Homo sapiens CCZ1B – Vacuolar fusion protein CCZ1 homolog B

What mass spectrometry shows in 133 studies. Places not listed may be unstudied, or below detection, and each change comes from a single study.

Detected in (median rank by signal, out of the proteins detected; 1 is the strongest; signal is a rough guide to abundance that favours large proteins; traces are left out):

- mesangial cells	rank 1300 of 6800 (1 study)
- giant cell tumor of bone cells	rank 1600 of 7000 (1 study)
- osteosarcoma cells	rank 1700 of 7100 (1 study)
- osteoblasts	rank 1700 of 7100 (1 study)
- BT-20 cells	rank 1900 of 8100 (1 study)
- 1321N1 cells	rank 2200 of 11000 (1 study)
- pleura	rank 1600 of 5500 (1 study)
- bone marrow mesenchymal stem cells	rank 1900 of 7100 (1 study)
- U937 cells	rank 1900 of 6800 (2 studies, 1600 to 2200)
- MDA-MB-468 cells	rank 2000 of 6700 (3 studies, 1600 to 3100)
- LS180 cells	rank 2600 of 11000 (1 study)
- A549 cells (Homo sapiens with Influenza A virus)	rank 2400 of 8600 (1 study)
- GSC456 glioblastoma stem cells	rank 2200 of 7000 (1 study)
- Caco-2 cells	rank 2200 of 7100 (2 studies, 130 to 4300)
- SUM159PT cells	rank 2100 of 6400 (2 studies, 2100 to 2200)
- kidney tubular epithelial cells	rank 2600 of 9200 (1 study)
- MEL202 R625G-DEG cells	rank 2400 of 7900 (1 study)
- SK-BR-3 cells	rank 2100 of 5600 (1 study)
- T24 cells	rank 2200 of 5700 (1 study)
- cervical squamous cell carcinoma cells	rank 2300 of 6300 (1 study)
- MDA-MB-231-LM2 cells	rank 2200 of 5600 (1 study)
- iPSC-derived neural cells	rank 2700 of 8300 (1 study)
- U1 cells (Homo sapiens with Human immunodeficiency virus 1)	rank 2400 of 6400 (1 study)
- A673 cells	rank 2400 of 6300 (1 study)
- synovial membrane	rank 2600 of 7000 (1 study)
- hTERT RPE-1 cells	rank 2700 of 7100 (1 study)
- HT-1080 cells	rank 3000 of 8500 (2 studies, 2400 to 3500)
- BT-549 cells	rank 2700 of 7000 (1 study)
- SW620 cells	rank 2300 of 5200 (2 studies, 1700 to 2900)
- SNU-C5 cells (Homo sapiens with Escherichia coli)	rank 3100 of 9100 (1 study)
- T47D cells	rank 2600 of 6200 (2 studies, 2100 to 3000)
- EBC-1 cells	rank 2700 of 7100 (1 study)
- MCF7 cells	rank 2700 of 6900 (5 studies, 2000 to 3600)
- placenta barrier model	rank 2700 of 7000 (1 study)
- SNU-C5 cells	rank 3000 of 8000 (1 study)
- LM2 cells	rank 2900 of 7400 (1 study)
- low-grade serous ovarian carcinoma cell lines	rank 2500 of 5500 (1 study)
- urothelial cells (Homo sapiens with BK polyomavirus)	rank 3000 of 7500 (1 study)
- urothelial cells	rank 3000 of 7500 (1 study)
- THP-1 macrophages (Homo sapiens with Vaccinia virus)	rank 2900 of 7200 (1 study)
- Panc-1 cells	rank 2800 of 6600 (2 studies, 2700 to 2900)
- HCT116 cells	rank 3000 of 7400 (5 studies, 2500 to 3400)
- cancer cell lines	rank 2900 of 6600 (1 study)
- mature monocyte-derived dendritic cells (Homo sapiens with human herpesvirus 2)	rank 2200 of 3800 (1 study)
- SK-MEL-28 cells	rank 3700 of 11000 (1 study)
- ARPE-19 cells	rank 3300 of 8300 (1 study)
- coronary artery smooth muscle cells	rank 2300 of 4000 (1 study)
- monocyte-derived macrophages	rank 2800 of 5900 (3 studies, 1600 to 4500)
- D283 Med cells	rank 3500 of 9600 (1 study)
- iPSC-derived neuronal cells	rank 3200 of 7600 (1 study)
- ovarian clear cell carcinoma cells	rank 2800 of 6100 (1 study)
- A549 cells	rank 3100 of 6900 (7 studies, 2400 to 4500)
- MDA-MB-231 cells	rank 3100 of 6800 (8 studies, middle half 2900 to 3600)
- iPSC-derived cortical neurons	rank 2500 of 4600 (1 study)
- NT2-D1 cells	rank 2600 of 4800 (1 study)
- HUVEC	rank 3000 of 6500 (1 study)
- fibroblasts (Homo sapiens with human cytomegalovirus)	rank 3100 of 6600 (1 study)
- kidney	rank 3100 of 6400 (1 study)
- A549-ACE2 cells	rank 3100 of 6300 (1 study)
- Huh7 cells (Homo sapiens with SARS coronavirus)	rank 3200 of 6500 (1 study)
- Huh7 cells (Homo sapiens with MERS coronavirus)	rank 3300 of 6900 (1 study)
- skeletal muscle myotubes	rank 2300 of 3300 (1 study)
- pericytes	rank 3200 of 6500 (1 study)
- endothelial cells	rank 2600 of 4300 (1 study)
- T-ALL cells	rank 3500 of 7500 (1 study)
- monocyte-derived mature dendritic cells (Homo sapiens with Human alphaherpesvirus 2)	rank 2500 of 3900 (1 study)
- Calu-3 cells (Homo sapiens with Severe acute respiratory syndrome coronavirus 2)	rank 3500 of 7400 (2 studies, 2800 to 4200)
- RKO cells	rank 3200 of 6300 (2 studies, 2900 to 3500)
- entorhinal cortex	rank 2800 of 4800 (1 study)
- A549-ACE2 cells (Homo sapiens with Severe acute respiratory syndrome coronavirus 2)	rank 3200 of 6300 (1 study)
- lung	rank 3900 of 8800 (1 study)
- colorectal cancer organoids	rank 3300 of 6200 (1 study)
- THP-1 macrophages	rank 2900 of 4900 (3 studies, 2800 to 3300)
- CA1 region of hippocampus	rank 3000 of 5300 (1 study)
- HFFF-TERT fibroblasts	rank 3500 of 6900 (2 studies, 3100 to 3800)
- prefrontal cortex	rank 3900 of 8500 (1 study)
- HaCaT cells	rank 3200 of 5800 (1 study)
- OECM-1 cells	rank 3400 of 6700 (1 study)
- iPSC-derived astrocytes (Homo sapiens with JC polyomavirus)	rank 3700 of 7600 (1 study)
- 293T cells (Homo sapiens with Severe acute respiratory syndrome coronavirus 2)	rank 3700 of 7600 (1 study)
- NB1 cells	rank 3500 of 6700 (1 study)
- 293T cells	rank 3700 of 7600 (1 study)
- HaCaT cells (Homo sapiens with Human alphaherpesvirus 1)	rank 3300 of 5800 (1 study)
- Huh7 cells (Homo sapiens with Severe acute respiratory syndrome coronavirus 2)	rank 3700 of 7600 (1 study)
- HFFF-TERT fibroblasts (Homo sapiens with Human betaherpesvirus 5)	rank 3600 of 7000 (2 studies, 3400 to 3800)
- cancer-associated fibroblasts	rank 3400 of 6400 (1 study)
- Ramos cells	rank 2900 of 4500 (1 study)
- pericytes (Homo sapiens with Human immunodeficiency virus 1 with Severe acute respiratory syndrome coronavirus 2)	rank 3500 of 6500 (1 study)
- pericytes (Homo sapiens with Severe acute respiratory syndrome coronavirus 2)	rank 3600 of 6500 (1 study)
- hippocampus	rank 3100 of 5000 (2 studies, 2900 to 3300)
- temporal cortex	rank 3200 of 5300 (1 study)
- pancreatic neuroendocrine neoplasm	rank 3700 of 7000 (1 study)
- DAOY cells	rank 3700 of 7000 (1 study)
- cortical organoids	rank 3100 of 4900 (2 studies, 2900 to 3300)
- craniopharyngioma	rank 3300 of 5300 (1 study)
- renal proximal tubular epithelial cells	rank 3900 of 7500 (1 study)
- HepG2 cells	rank 3900 of 7200 (3 studies, 3300 to 4500)
- HFFF-TERT fibroblasts (Homo sapiens with human cytomegalovirus)	rank 3500 of 5800 (1 study)
- Huh7 cells	rank 3900 of 7400 (4 studies, 3300 to 4300)
- AML cells	rank 3500 of 5700 (1 study)
- renal proximal tubular epithelial cells (Homo sapiens with BK polyomavirus)	rank 4000 of 7500 (1 study)
- Hs 578T cells	rank 3500 of 5800 (1 study)
- perirhinal cortex	rank 3300 of 4900 (1 study)
- fibroblasts (Homo sapiens with Human betaherpesvirus 5)	rank 3900 of 6900 (1 study)
- cultured breast cell line	rank 3900 of 6900 (1 study)
- KBM-7 cells	rank 4100 of 7500 (1 study)
- Calu-3 cells	rank 4100 of 7400 (1 study)
- differentiated neural progenitor cells	rank 3800 of 5900 (1 study)
- pancreatic stroma	rank 3600 of 5300 (1 study)
- Caco-2 cells (Homo sapiens with Severe acute respiratory syndrome coronavirus 2)	rank 4300 of 7400 (1 study)
- tumor pericytes	rank 3700 of 5600 (1 study)
- fibroblasts	rank 4200 of 7000 (2 studies, 3800 to 4700)
- OVCAR-8 cells	rank 3900 of 6000 (1 study)
- mammary xenograft tumor (Homo sapiens with Mus musculus)	rank 4600 of 8300 (1 study)
- DKFZ-BT40 cells	rank 3800 of 5600 (1 study)
- breast tumor	rank 4300 of 6700 (1 study)
- DKFZ-BT66 cells	rank 4000 of 5700 (1 study)
- colon cancer cells	rank 4100 of 6100 (1 study)
- mesenchymal stem cells	rank 4200 of 6300 (1 study)
- 1BR3-hTERT cells	rank 4500 of 7400 (1 study)
- exocrine pancreas parenchyma	rank 4100 of 5900 (1 study)
- fibroblasts (Homo sapiens with Murine respirovirus)	rank 4600 of 7300 (1 study)
- white matter	rank 4500 of 6900 (1 study)
- MCF7 and T47D cells	rank 4700 of 7400 (1 study)
- Ishikawa cells	rank 4500 of 6800 (1 study)
- melanoma	rank 4800 of 7300 (1 study)
- N/TERT-1 keratinocytes	rank 4700 of 6900 (1 study)
- hippocampal graft (Homo sapiens with Mus musculus)	rank 5000 of 7600 (1 study)

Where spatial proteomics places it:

- plasma membrane (UniProt gives lysosome)	SGBS adipocytes, iNeurons
- endoplasmic reticulum (UniProt gives lysosome)	A549 cells

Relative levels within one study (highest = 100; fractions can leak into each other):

- fractions of HEK293T cells: REEP5-positive ER membrane vesicles 100, whole 66, microsomes 58
- fractions of MDA-MB-231 cells: small extracellular vesicles 100, blebbisomes 50, motile vesicles 45, large extracellular vesicles 27

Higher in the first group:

- interferon gamma (600 ng/ml, 48 h) vs DMSO vehicle control [colorectal cancer patient-derived organoid cells expanded in culture]: 1.7× (n=3)
- MG132 (from 2 h after infection) vs no MG132, in vaccinia virus infection at 12 h [human HFFF-TERT fibroblasts]: 1.4× (n=3)
- Ngn2-induced neurons (18 days) vs hiPSCs [human hiPSC-derived Ngn2-induced neurons vs human hiPSCs]: 1.6× (n=2)

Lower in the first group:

- day 60 vs day 5 of maturation, wild type [human iPSC-derived cardiomyocytes]: 2.8× (n=3)

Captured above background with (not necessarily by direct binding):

- SH-SZT2 pull-down (starved) vs SH-GFP pull-down [anti-Strep pull-downs from human HEK293 Flp-In T-REx cells inducibly expressing SH-tagged bait]: 24× (n=6)
- wild-type GCase pull-down vs empty vector control [anti-FLAG pull-downs from human Flp-In T-REx HEK293 cells inducibly expressing V5-FLAG-tagged GCase or empty vector]: 3.5× (n=2)
- L444P GCase pull-down vs empty vector control [anti-FLAG pull-downs from human Flp-In T-REx HEK293 cells inducibly expressing V5-FLAG-tagged GCase or empty vector]: 3.9× (n=2)

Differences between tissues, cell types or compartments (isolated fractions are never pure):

- nucleus vs cytosol, resting cells [Homo sapiens CD4+ T cells]: 3.5× lower (n=3)
- membrane/organelle fraction vs cytosol, resting cells [Homo sapiens CD4+ T cells]: 2.6× lower (n=3)
- MoVes vs small EVs [extracellular vesicles from human MDA-MB-231 breast cancer cells]: 2.1× lower (n=3)

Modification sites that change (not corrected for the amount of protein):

- S266 phosphorylation (P86790): 2 µM rosiglitazone vs solvent control [differentiated human SGBS adipocytes at day 12]: 1.6× higher (n=4)